# WDR37 (Uncharacterized protein), Gallus gallus

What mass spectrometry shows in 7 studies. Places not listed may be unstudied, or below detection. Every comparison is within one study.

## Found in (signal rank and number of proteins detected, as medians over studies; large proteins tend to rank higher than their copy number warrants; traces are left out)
  brain | rank 1200 of 6300 (1 study)
  chondrogenic micromass culture | rank 1500 of 5900 (1 study)
  bursa of Fabricius (Gallus gallus with Reticuloendotheliosis virus) | rank 1500 of 5600 (1 study)
  DT40 cells | rank 1900 of 5100 (2 studies, 1500 to 2200)
  midbrain | rank 2800 of 5800 (1 study)
  liver | rank 3100 of 5300 (1 study)

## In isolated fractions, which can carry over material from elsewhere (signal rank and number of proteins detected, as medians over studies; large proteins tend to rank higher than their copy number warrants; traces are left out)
  DT40 cells, chromatin | rank 1000 of 4200 (1 study)

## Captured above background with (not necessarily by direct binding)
  anti-GFP pull-down of PCM1-GFP vs IgG control pull-down — pull-downs of centriolar satellites from sucrose gradient fractions of chicken DT40 cells expressing PCM1-GFP — 4700-fold (n=5)
  anti-GFP pull-down of PCM1-GFP vs IgG control pull-down, in STIL knockout cells — pull-downs of centriolar satellites from sucrose gradient fractions of chicken STIL knockout DT40 cells expressing PCM1-GFP — 1200-fold (n=4)
  anti-GFP pull-down of PCM1-GFP vs IgG control pull-down, in CEP152 knockout cells — pull-downs of centriolar satellites from sucrose gradient fractions of chicken CEP152 knockout DT40 cells expressing PCM1-GFP — 780-fold (n=3)